# Protein composition of fresh-frozen adult rat kidney [1-316 of 2529]

Kidneys from adult rats were halved, and one half was snap-frozen instead of being formalin-fixed and paraffin-embedded. Protein digests of the frozen whole tissue were analysed by data-independent acquisition mass spectrometry. The list ranks the proteins detected in fresh-frozen kidney.

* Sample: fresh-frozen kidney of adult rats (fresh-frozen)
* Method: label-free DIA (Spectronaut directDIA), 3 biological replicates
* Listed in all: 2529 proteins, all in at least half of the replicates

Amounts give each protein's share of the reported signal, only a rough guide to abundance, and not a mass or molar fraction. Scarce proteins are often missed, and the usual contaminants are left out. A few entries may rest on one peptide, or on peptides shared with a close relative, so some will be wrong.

* Hbb – Hemoglobin subunit beta-1 [P02091] — 1.7%
* Hba-a1 – Hemoglobin alpha, adult chain 3 [A0A0A0MP82] — 1.6%
* Actb – Actin, cytoplasmic 1 [P60711] — 1.5%
* Atp5f1a – ATP synthase F(1) complex subunit alpha, mitochondrial [P15999] — 1.2%
* LOC500473 [A0A8I6AMI2] — 1.2%
* Hspe1 – 10 kDa heat shock protein, mitochondrial [P26772] — 0.9%
* H4c2 – Histone H4 [P62804] — 0.89%
* Slc25a5 – ADP/ATP translocase 2 [Q09073] — 0.88%
* Alb – Albumin [P02770] — 0.85%
* H2aj/H2ac25 – Histone H2A.J [A9UMV8] — 0.78%
* Ass1 – Argininosuccinate synthase [P09034] — 0.72%
* ENSRNOG00000068034 – Histone H2B [A0A0G2JXI9] — 0.72%
* Eno1 – Alpha-enolase [P04764] — 0.69%
* Aldh6a1 – Methylmalonate-semialdehyde/malonate-semialdehyde dehydrogenase [acylating], mitochondrial [Q02253] — 0.69%
* Mdh1 – Malate dehydrogenase, cytoplasmic [O88989] — 0.62%
* Atp5f1b – ATP synthase F(1) complex catalytic subunit beta, mitochondrial [P10719] — 0.62%
* Gapdh – Glyceraldehyde-3-phosphate dehydrogenase [P04797] — 0.58%
* Cycs – Cytochrome c, somatic [P62898] — 0.56%
* Akr1a1 – Aldo-keto reductase family 1 member A1 [P51635] — 0.56%
* Gsta3 – Glutathione S-transferase alpha-3 [P04904] — 0.5%
* Ldhb – L-lactate dehydrogenase B chain [P42123] — 0.5%
* Hao2 – 2-Hydroxyacid oxidase 2 [Q07523] — 0.5%
* H3-3b – Histone H3.3 [P84245] — 0.47%
* Prdx1 – Peroxiredoxin-1 [Q63716] — 0.47%
* Cox4i1 – Cytochrome c oxidase subunit 4 isoform 1, mitochondrial [P10888] — 0.46%
* Aco2 – Aconitate hydratase, mitochondrial [Q9ER34] — 0.42%
* Actbl2 – Actin, beta-like 2 [D3ZRN3] — 0.41%
* Dlat – Dihydrolipoyllysine-residue acetyltransferase component of pyruvate dehydrogenase complex, mitochondrial [P08461] — 0.4%
* H1f2 – H1.2 linker histone, cluster member [A0A0G2K654] — 0.39%
* Pgk1 – Phosphoglycerate kinase 1 [P16617] — 0.36%
* Nme2 – Nucleoside diphosphate kinase B [P19804] — 0.36%
* Aldob – Fructose-bisphosphate aldolase [Q66HT1] — 0.35%
* Hspd1 – 60 kDa heat shock protein, mitochondrial [P63039] — 0.35%
* Hspa8 – Heat shock cognate 71 kDa protein [P63018] — 0.35%
* Rida – 2-iminobutanoate/2-iminopropanoate deaminase [P52759] — 0.35%
* Dlst – Dihydrolipoyllysine-residue succinyltransferase component of 2-oxoglutarate dehydrogenase complex, mitochondrial [Q01205] — 0.34%
* Gm2a – Ganglioside GM2 activator [A0A8I6A5G9] — 0.34%
* Cox5b – Cytochrome c oxidase subunit 5B, mitochondrial [P12075] — 0.34%
* Tkt – Transketolase [P50137] — 0.33%
* Ctsa – Carboxypeptidase [A0A8I6ARV9] — 0.32%
* Atp1a1 – Sodium/potassium-transporting ATPase subunit alpha-1 [P06685] — 0.31%
* Hbb-b1 – Globin a1 [Q62669] — 0.31%
* Mt-co2 – Cytochrome c oxidase subunit 2 [P00406] — 0.31%
* Idh2 – Isocitrate dehydrogenase [NADP], mitochondrial [P56574] — 0.31%
* Pc – Pyruvate carboxylase, mitochondrial [P52873] — 0.31%
* Ppia – Peptidyl-prolyl cis-trans isomerase A [P10111] — 0.29%
* Hsp90ab1 – Heat shock protein HSP 90-beta [P34058] — 0.29%
* Atp1b1 – Sodium/potassium-transporting ATPase subunit beta-1 [P07340] — 0.28%
* Oat – Ornithine aminotransferase, mitochondrial [P04182] — 0.28%
* Rps27a – Ubiquitin-ribosomal protein eS31 fusion protein [P62982] — 0.27%
* Msn [A0A8I5ZUJ9] — 0.27%
* Cat – Catalase [P04762] — 0.26%
* Ndufa4 – Cytochrome c oxidase subunit NDUFA4 [F7FN80] — 0.25%
* Dld – Dihydrolipoyl dehydrogenase, mitochondrial [Q6P6R2] — 0.25%
* Atp5f1c – ATP synthase F(1) complex subunit gamma, mitochondrial [P35435] — 0.25%
* P02761 – Major urinary protein — 0.25%
* Mdh2 – Malate dehydrogenase, mitochondrial [P04636] — 0.24%
* Lyz1 – Lysozyme C-1 [P00697] — 0.24%
* Ak4 – Adenylate kinase 4, mitochondrial [Q9WUS0] — 0.24%
* Park7 – Parkinson disease protein 7 homolog [O88767] — 0.24%
* Glud1 – Glutamate dehydrogenase 1, mitochondrial [P10860] — 0.24%
* Aldh7a1 – Alpha-aminoadipic semialdehyde dehydrogenase [Q64057] — 0.23%
* Prdx5 – Peroxiredoxin-5, mitochondrial [Q9R063] — 0.23%
* Tst – Thiosulfate sulfurtransferase [P24329] — 0.23%
* Tf – Serotransferrin [P12346] — 0.22%
* Sult1c2a – Sulfotransferase 1C2A [Q9WUW9] — 0.22%
* Hoga1 – 4-hydroxy-2-oxoglutarate aldolase, mitochondrial [D4A2K1] — 0.22%
* Agxt2 – Alanine--glyoxylate aminotransferase 2, mitochondrial [Q64565] — 0.22%
* Acy1a – Aminoacylase-1A [Q6AYS7] — 0.21%
* Etfb – Electron transfer flavoprotein subunit beta [Q68FU3] — 0.21%
* Ak2 – Adenylate kinase 2, mitochondrial [A0A0G2JSG6] — 0.21%
* Ldha – L-lactate dehydrogenase A chain [P04642] — 0.21%
* Vdac1 – Non-selective voltage-gated ion channel VDAC1 [Q9Z2L0] — 0.21%
* Fabp3 – Fatty acid-binding protein, heart [P07483] — 0.2%
* Gatm – Glycine amidinotransferase, mitochondrial [P50442] — 0.2%
* Idh1 – Isocitrate dehydrogenase [NADP] cytoplasmic [P41562] — 0.2%
* Eno3 – Beta-enolase [P15429] — 0.2%
* Calb1 – Calbindin [P07171] — 0.2%
* Ddah1 – N(G),N(G)-dimethylarginine dimethylaminohydrolase 1 [O08557] — 0.2%
* Sod1 – Superoxide dismutase [Cu-Zn] [P07632] — 0.2%
* Calr – Calreticulin [P18418] — 0.19%
* Gstt3 – Glutathione S-transferase, theta 3 [A0A8I5ZLR0] — 0.19%
* Comt – Catechol O-methyltransferase [P22734] — 0.19%
* Atp5po – ATP synthase peripheral stalk subunit OSCP, mitochondrial [Q06647] — 0.19%
* Pdha1 – Pyruvate dehydrogenase E1 component subunit alpha [A0A0G2JW90] — 0.19%
* Ywhah – 14-3-3 protein eta [P68511] — 0.19%
* ENSRNOG00000066942 [A0A8I6A8X0] — 0.19%
* Got2 – Aspartate aminotransferase, mitochondrial [P00507] — 0.18%
* Ca2 – Carbonic anhydrase 2 [P27139] — 0.18%
* Actn4 – Alpha-actinin-4 [Q9QXQ0] — 0.18%
* Acsm2 – Acyl-coenzyme A synthetase ACSM2, mitochondrial [O70490] — 0.18%
* Cox5a – Cytochrome c oxidase subunit 5A, mitochondrial [P11240] — 0.17%
* Aldh4a1 – Delta-1-pyrroline-5-carboxylate dehydrogenase, mitochondrial [P0C2X9] — 0.17%
* H1-5 – Histone H1.5 [D3ZBN0] — 0.17%
* Gpx3 – Glutathione peroxidase 3 [P23764] — 0.17%
* Selenbp1 – Methanethiol oxidase [Q8VIF7] — 0.17%
* Prdx6 – Peroxiredoxin-6 [O35244] — 0.17%
* Uqcrc1 – Cytochrome b-c1 complex subunit 1, mitochondrial [Q68FY0] — 0.17%
* Tubb5 – Tubulin beta-5 chain [P69897] — 0.17%
* Hsd17b10 – 3-hydroxyacyl-CoA dehydrogenase type-2 [O70351] — 0.16%
* Aadat – Kynurenine/alpha-aminoadipate aminotransferase, mitochondrial [Q64602] — 0.16%
* Gsta1 – Glutathione S-transferase alpha-1 [P00502] — 0.16%
* Nup85 – Nuclear pore complex protein Nup85 [Q4QQS8] — 0.16%
* Cryz – Quinone oxidoreductase [Q6AYT0] — 0.16%
* Tpi1 – Triosephosphate isomerase [A0A8L2QAQ2] — 0.16%
* Eef1a1 – Elongation factor 1-alpha 1 [P62630] — 0.16%
* Uqcrb – Cytochrome b-c1 complex subunit 7 [B2RYS2] — 0.16%
* Hadhb – Trifunctional enzyme subunit beta, mitochondrial [Q60587] — 0.16%
* Ezr – Ezrin [P31977] — 0.15%
* Tuba1a – Tubulin alpha-1A chain [P68370] — 0.15%
* Cpq – Carboxypeptidase Q [Q6IRK9] — 0.15%
* Ttr – Transthyretin [P02767] — 0.15%
* Acadm – Medium-chain specific acyl-CoA dehydrogenase, mitochondrial [P08503] — 0.15%
* Fbp1 – Fructose-1,6-bisphosphatase 1 [P19112] — 0.15%
* Cox6c2 – Cytochrome c oxidase subunit 6C-2 [P11951] — 0.15%
* Mif – Macrophage migration inhibitory factor [P30904] — 0.15%
* Ahcy – Adenosylhomocysteinase [P10760] — 0.15%
* Sord – Sorbitol dehydrogenase [P27867] — 0.15%
* Abhd14b – Putative protein-lysine deacylase ABHD14B [Q6DGG1] — 0.15%
* Pdzk1 – Na(+)/H(+) exchange regulatory cofactor NHE-RF3 [Q9JJ40] — 0.14%
* Cisd1 – CDGSH iron-sulfur domain-containing protein 1 [B0K020] — 0.14%
* Oxct1 – Succinyl-CoA:3-ketoacid coenzyme A transferase 1, mitochondrial [B2GV06] — 0.14%
* Pcbd1 – Pterin-4-alpha-carbinolamine dehydratase [P61459] — 0.14%
* Akr7a3 – Aldo-keto reductase family 7 member A3 [P38918] — 0.14%
* Hspa5 – Endoplasmic reticulum chaperone BiP [P06761] — 0.14%
* Tufm – Elongation factor Tu, mitochondrial [P85834] — 0.14%
* Decr1 – 2,4-dienoyl-CoA reductase [(3E)-enoyl-CoA-producing], mitochondrial [Q64591] — 0.14%
* Acat1 – Acetyl-CoA acetyltransferase, mitochondrial [P17764] — 0.14%
* Hsd17b4 – Peroxisomal multifunctional enzyme type 2 [P97852] — 0.14%
* Fabp4 – Fatty acid-binding protein, adipocyte [P70623] — 0.14%
* Tubb4b – Tubulin beta-4B chain [Q6P9T8] — 0.14%
* Pdia3 – Protein disulfide-isomerase A3 [P11598] — 0.14%
* Aqp1 – Aquaporin-1 [P29975] — 0.13%
* Sdhb – Succinate dehydrogenase [ubiquinone] iron-sulfur subunit, mitochondrial [P21913] — 0.13%
* Aldoa – Fructose-bisphosphate aldolase A [P05065] — 0.13%
* Cltc – Clathrin heavy chain [A0A8I6AGZ0] — 0.13%
* Gdi2 – Rab GDP dissociation inhibitor beta [P50399] — 0.13%
* Cyc1 – Cytochrome c-1 [D3ZFQ8] — 0.13%
* Sucla2 – Succinate--CoA ligase [ADP-forming] subunit beta, mitochondrial [F1LM47] — 0.13%
* Eef2 – Elongation factor 2 [P05197] — 0.13%
* Aldh8a1 – 2-aminomuconic semialdehyde dehydrogenase [D3ZXY4] — 0.13%
* Hadh – Hydroxyacyl-coenzyme A dehydrogenase, mitochondrial [Q9WVK7] — 0.13%
* Slc25a4 – ADP/ATP translocase 1 [Q05962] — 0.13%
* Atp5pb – ATP synthase peripheral stalk subunit b, mitochondrial [P19511] — 0.13%
* Hint1 – Adenosine 5'-monophosphoramidase HINT1 [P62959] — 0.13%
* Gclm – Glutamate--cysteine ligase regulatory subunit [P48508] — 0.13%
* Atp5f1d – ATP synthase F(1) complex subunit delta, mitochondrial [G3V7Y3] — 0.13%
* Atp5mf – ATP synthase F(0) complex subunit f, mitochondrial [D3ZAF6] — 0.13%
* Nipsnap1 – Nipsnap homolog 1 [A0A8I5ZW49] — 0.12%
* Atp6v1a – V-type proton ATPase catalytic subunit A [D4A133] — 0.12%
* Echs1 – Enoyl-CoA hydratase, mitochondrial [P14604] — 0.12%
* Prdx2 – Peroxiredoxin-2 [A0A0G2JSH9] — 0.12%
* Sdha – Succinate dehydrogenase [ubiquinone] flavoprotein subunit, mitochondrial [Q920L2] — 0.12%
* Cs – Citrate synthase [A0A8I6GES0] — 0.12%
* Prdx3 – Thioredoxin-dependent peroxide reductase, mitochondrial [A0A8I5ZMG4] — 0.12%
* Tpm1 [A0A8J8YA57] — 0.12%
* Suclg1 – Succinate--CoA ligase [ADP/GDP-forming] subunit alpha, mitochondrial [P13086] — 0.12%
* Sod2 – Superoxide dismutase [Mn], mitochondrial [P07895] — 0.12%
* Aldh1a1 – Aldehyde dehydrogenase 1A1 [P51647] — 0.12%
* Acaa2 – Acetyl-CoA acyltransferase 2 [G3V9U2] — 0.12%
* Dbi – Acyl-CoA-binding protein [P11030] — 0.12%
* Rpl6 – Large ribosomal subunit protein eL6 [P21533] — 0.11%
* Myl6 – Myosin light polypeptide 6 [Q64119] — 0.11%
* Cndp2 – Cytosolic non-specific dipeptidase [Q6Q0N1] — 0.11%
* Atp5mpl – ATP synthase subunit ATP5MPL, mitochondrial [D3Z9R8] — 0.11%
* Ptms – Parathymosin [P04550] — 0.11%
* Cfl1 – Cofilin-1 [P45592] — 0.11%
* Etfa – Electron transfer flavoprotein subunit alpha, mitochondrial [P13803] — 0.11%
* Dao – D-amino-acid oxidase [O35078] — 0.11%
* Pyroxd2 – Pyridine nucleotide-disulfide oxidoreductase domain-containing protein 2 [Q68FT3] — 0.11%
* Ndufs1 – NADH-ubiquinone oxidoreductase 75 kDa subunit, mitochondrial [Q66HF1] — 0.11%
* Atp1a2 – Sodium/potassium-transporting ATPase subunit alpha-2 [P06686] — 0.11%
* Acy3 – N-acyl-aromatic-L-amino acid amidohydrolase (carboxylate-forming) [Q5M876] — 0.1%
* Rpl34 – Large ribosomal subunit protein eL34 [D4A4W9] — 0.1%
* Hsp90b1 – Endoplasmin [Q66HD0] — 0.1%
* Fahd1 – Oxaloacetate tautomerase FAHD1, mitochondrial [Q6AYQ8] — 0.1%
* Nnt – NAD(P) transhydrogenase, mitochondrial [Q5BJZ3] — 0.1%
* Sptan1 – Spectrin alpha chain, non-erythrocytic 1 [P16086] — 0.1%
* Gpx1 – Glutathione peroxidase 1 [P04041] — 0.1%
* Rpl7a – Large ribosomal subunit protein eL8 [P62425] — 0.099%
* Ogdh – 2-oxoglutarate dehydrogenase complex component E1 [Q5XI78] — 0.099%
* Vdac2 – Non-selective voltage-gated ion channel VDAC2 [P81155] — 0.099%
* Vcp – Transitional endoplasmic reticulum ATPase [P46462] — 0.098%
* LOC100361008 – Cytochrome c oxidase subunit 5A, mitochondrial [A0A8I6A0L0] — 0.098%
* Cryl1 – Lambda-crystallin homolog [Q811X6] — 0.098%
* Rhoa – Transforming protein RhoA [P61589] — 0.097%
* Gsta4 – Glutathione S-transferase alpha-4 [P14942] — 0.097%
* Iah1 – Isoamyl acetate-hydrolyzing esterase 1 homolog [Q711G3] — 0.097%
* Rab11b – Ras-related protein Rab-11B [O35509] — 0.096%
* Pgrmc1 – Membrane-associated progesterone receptor component 1 [P70580] — 0.096%
* Hspa1l – Heat shock 70 kDa protein 1-like [P55063] — 0.095%
* Psat1 – Phosphoserine aminotransferase [A0A0G2K931] — 0.095%
* Pah – Phenylalanine-4-hydroxylase [P04176] — 0.094%
* Atp5f1e – ATP synthase F(1) complex subunit epsilon, mitochondrial [P29418] — 0.094%
* Rps3 – Small ribosomal subunit protein uS3 [P62909] — 0.093%
* Gclc – Glutamate--cysteine ligase catalytic subunit [P19468] — 0.093%
* Mgam – Maltase-glucoamylase 2 [D3ZTX4] — 0.093%
* Glyat – Glycine N-acyltransferase [Q5PQT3] — 0.093%
* Nherf1 – Na(+)/H(+) exchange regulatory cofactor NHE-RF1 [Q9JJ19] — 0.092%
* Pdzk1ip1 – PDZK1-interacting protein 1 [Q923S2] — 0.092%
* Qdpr – Dihydropteridine reductase [P11348] — 0.092%
* Eif5a – Eukaryotic translation initiation factor 5A-1 [Q3T1J1] — 0.092%
* Rps16 – Small ribosomal subunit protein uS9 [P62250] — 0.091%
* Atp6v1b2 – V-type proton ATPase subunit B, brain isoform [P62815] — 0.091%
* Nit2 – Omega-amidase NIT2 [Q497B0] — 0.091%
* Ndufv2 – NADH dehydrogenase [ubiquinone] flavoprotein 2, mitochondrial [P19234] — 0.09%
* Sult1c2 – Sulfotransferase [A0A8I6ARK1] — 0.09%
* Trap1 – Heat shock protein 75 kDa, mitochondrial [Q5XHZ0] — 0.09%
* Slc25a5-ps9 [A0A8I6A075] — 0.089%
* Gpi – Glucose-6-phosphate isomerase [Q6P6V0] — 0.089%
* Aco1 – Aconitase 1 [A0A8I5ZLC2] — 0.089%
* Gcdh – Glutaryl-CoA dehydrogenase, mitochondrial [A0A8I5ZN89] — 0.088%
* Cotl1 – Coactosin-like protein [B0BNA5] — 0.088%
* Rpl10a – Large ribosomal subunit protein uL1 [P62907] — 0.087%
* Ahnak – AHNAK nucleoprotein [A0A0G2JU96] — 0.087%
* Rab7a – Ras-related protein Rab-7a [P09527] — 0.087%
* Uqcrc2 – Cytochrome b-c1 complex subunit 2, mitochondrial [P32551] — 0.087%
* Pgam1 – Phosphoglycerate mutase 1 [P25113] — 0.087%
* Phb2 – Prohibitin-2 [Q5XIH7] — 0.086%
* Aldh9a1 – 4-trimethylaminobutyraldehyde dehydrogenase [A0A0G2JSI1] — 0.086%
* Anpep – Aminopeptidase N [P15684] — 0.086%
* Pdhb – Pyruvate dehydrogenase E1 component subunit beta, mitochondrial [P49432] — 0.086%
* Col1a1 – Collagen alpha-1(I) chain [P02454] — 0.086%
* G2 – RIKEN cDNA D430041D05 gene like [A0A8I6AT67] — 0.085%
* Cyb5a – Cytochrome b5 [P00173] — 0.085%
* Dab2 – Disabled homolog 2 [O88797] — 0.085%
* Hspa9 – Stress-70 protein, mitochondrial [P48721] — 0.085%
* Npc2 – NPC intracellular cholesterol transporter 2 [F7FJQ3] — 0.084%
* Phb1 – Prohibitin 1 [P67779] — 0.084%
* Rps4x – Small ribosomal subunit protein eS4 [P62703] — 0.084%
* Amacr – Alpha-methylacyl-CoA racemase [P70473] — 0.084%
* Cyp4a2 – Cytochrome P450 4A2 [P20816] — 0.084%
* Ndufc2 [Q5PQZ9] — 0.084%
* Rps2 – Small ribosomal subunit protein uS5 [P27952] — 0.084%
* Fah – Fumarylacetoacetase [P25093] — 0.084%
* Rps13 – Small ribosomal subunit protein uS15 [P62278] — 0.084%
* Pepd – Xaa-Pro dipeptidase [Q5I0D7] — 0.083%
* Q5U2Q3 – Ester hydrolase C11orf54 homolog — 0.083%
* Lrpap1 – Alpha-2-macroglobulin receptor-associated protein [Q99068] — 0.083%
* Acta2 – Actin, aortic smooth muscle [P62738] — 0.083%
* Clic4 – Chloride intracellular channel protein [G3V8C4] — 0.083%
* Acaa1a – 3-ketoacyl-CoA thiolase A, peroxisomal [P21775] — 0.082%
* Phgdh – D-3-phosphoglycerate dehydrogenase [O08651] — 0.082%
* Pkm – Pyruvate kinase PKM [P11980] — 0.082%
* Atp5me – ATP synthase F(0) complex subunit e, mitochondrial [P29419] — 0.082%
* Hnrnpa2b1 – Heterogeneous nuclear ribonucleoproteins A2/B1 [F1LNF1] — 0.082%
* Fh – Fumarate hydratase, mitochondrial [P14408] — 0.081%
* Ddx39a – ATP-dependent RNA helicase DDX39A [Q5U216] — 0.081%
* Shmt2 – Serine hydroxymethyltransferase [Q5U3Z7] — 0.081%
* Ces2e – Pyrethroid hydrolase Ces2e [G3V7J5] — 0.081%
* Gcsh – Glycine cleavage system H protein, mitochondrial [Q5I0P2] — 0.081%
* Hykk – Hydroxylysine kinase [D3ZUX1] — 0.081%
* Myh9 – Myosin-9 [A0A8J8XU90] — 0.08%
* Rpl4 – Large ribosomal subunit protein uL4 [Q6P3V9] — 0.08%
* Bphl – Biphenyl hydrolase like [F7FBS0] — 0.08%
* Suclg2 – Succinate--CoA ligase [GDP-forming] subunit beta, mitochondrial [F1LPV8] — 0.08%
* Mup4l1 – Major urinary protein 5 [A0A096MIX6] — 0.08%
* Grhpr – Glyoxylate reductase/hydroxypyruvate reductase [A0A8J8XIM5] — 0.079%
* Txn – Thioredoxin [P11232] — 0.079%
* Hsp90aa1 – Heat shock protein HSP 90-alpha [P82995] — 0.079%
* Hadha – Trifunctional enzyme subunit alpha, mitochondrial [Q64428] — 0.079%
* Atp6v1e1 – ATPase H+ transporting V1 subunit E1 [A0A8I6B3W0] — 0.078%
* P56571 – ES1 protein homolog, mitochondrial — 0.078%
* Rpl36l3 – 60S ribosomal protein L36 [D3ZZ95] — 0.078%
* Uqcrfs1 – Cytochrome b-c1 complex subunit Rieske, mitochondrial [P20788] — 0.078%
* Amt – Aminomethyltransferase [A0A8I6A0K6] — 0.077%
* Serpina1 – Alpha-1-antiproteinase [P17475] — 0.077%
* Ppib – Peptidyl-prolyl cis-trans isomerase B [P24368] — 0.077%
* Ndufb3 – NADH dehydrogenase [ubiquinone] 1 beta subcomplex subunit 3 [A0A8I5Y9A4] — 0.076%
* Sptbn1 – Spectrin beta chain [G3V6S0] — 0.076%
* Col4a2 – Collagen type IV alpha 2 chain [A0A8I6AHV3] — 0.076%
* Pebp1 – Phosphatidylethanolamine-binding protein 1 [P31044] — 0.076%
* Mpst – 3-mercaptopyruvate sulfurtransferase [P97532] — 0.076%
* Hint2 – Histidine triad nucleotide binding protein 2 [D4AB01] — 0.075%
* Rps25 – Small ribosomal subunit protein eS25 [P62853] — 0.075%
* Dcxr – L-xylulose reductase [Q920P0] — 0.075%
* Rps6 – Small ribosomal subunit protein eS6 [P62755] — 0.074%
* Arf3/Arf1 – ADP-ribosylation factor 3 [P61206] — 0.074%
* Bsg – Basigin [P26453] — 0.074%
* Rac1 – Ras-related C3 botulinum toxin substrate 1 [Q6RUV5] — 0.074%
* Ndufv1 – NADH dehydrogenase [ubiquinone] flavoprotein 1, mitochondrial [Q5XIH3] — 0.073%
* Gstp1 – Glutathione S-transferase P [P04906] — 0.073%
* Ndufa13 – NADH dehydrogenase [ubiquinone] 1 alpha subcomplex subunit 13 [F1LZC5] — 0.073%
* H2az1 – Histone H2A.Z [P0C0S7] — 0.072%
* Prkcsh – Glucosidase 2 subunit beta [A0A8I6ADW9] — 0.072%
* Pecr – Peroxisomal trans-2-enoyl-CoA reductase [Q9WVK3] — 0.071%
* Dstn – Destrin [Q7M0E3] — 0.07%
* Rpsa – Small ribosomal subunit protein uS2 [P38983] — 0.07%
* Slc4a4 – Electrogenic sodium bicarbonate cotransporter 1 [Q9JI66] — 0.07%
* Rpl38 – Large ribosomal subunit protein eL38 [P63174] — 0.07%
* Got1 – Aspartate aminotransferase, cytoplasmic [P13221] — 0.069%
* Rpl26 – Large ribosomal subunit protein uL24 [G3V6I9] — 0.069%
* Acadl – Long-chain specific acyl-CoA dehydrogenase, mitochondrial [P15650] — 0.069%
* Wdr1 – WD repeat-containing protein 1 [Q5RKI0] — 0.068%
* Rpl8 – Large ribosomal subunit protein uL2 [P62919] — 0.068%
* Abce1 – ATP binding cassette subfamily E member 1 [D3ZD23] — 0.067%
* Ethe1 [B0BNJ4] — 0.067%
* Apoa4 – Apolipoprotein A-IV [P02651] — 0.067%
* Tmpo [A0A8I6GF99] — 0.067%
* Ndufs3 – NADH dehydrogenase [ubiquinone] iron-sulfur protein 3, mitochondrial [A0A8I6ADT5] — 0.067%
* Eif4a2 – Eukaryotic initiation factor 4A-II [Q5RKI1] — 0.066%
* Bckdha – 2-oxoisovalerate dehydrogenase subunit alpha, mitochondrial [P11960] — 0.066%
* Rbp1 – Retinol-binding protein 1 [P02696] — 0.066%
* Pcca – Propionyl-CoA carboxylase alpha chain, mitochondrial [A0A8I5YBZ6] — 0.066%
* Fahd2a – Oxaloacetate tautomerase Fahd2a, mitochondrial [B2RYW9] — 0.065%
* Mug1 – Murinoglobulin-1 [Q03626] — 0.065%
* Hnrnpk [F8WG62] — 0.065%
* Cmpk1 – UMP-CMP kinase [Q4KM73] — 0.064%
* Vim – Vimentin [P31000] — 0.064%
* Clic1 – Chloride intracellular channel protein 1 [Q6MG61] — 0.064%
* Pck1 – Phosphoenolpyruvate carboxykinase, cytosolic [GTP] [P07379] — 0.064%
* Gpd1 – Glycerol-3-phosphate dehydrogenase [NAD(+)], cytoplasmic [O35077] — 0.064%
* A1i3 – Alpha-1-inhibitor 3 [P14046] — 0.064%
* Ndufa6 – NADH dehydrogenase [ubiquinone] 1 alpha subcomplex subunit 6 [D4A3V2] — 0.064%
* Pter – N-acetyltaurine hydrolase [Q63530] — 0.063%
* Rps3a – Small ribosomal subunit protein eS1 [P49242] — 0.063%

The sodium/potassium pump subunit Atp1a1, peroxisomal 2-hydroxyacid oxidase 2 and many mitochondrial respiratory and TCA-cycle proteins rank high, in keeping with the heavy transport and oxidative workload of renal tubules. Hemoglobin and albumin near the top reflect blood within the tissue.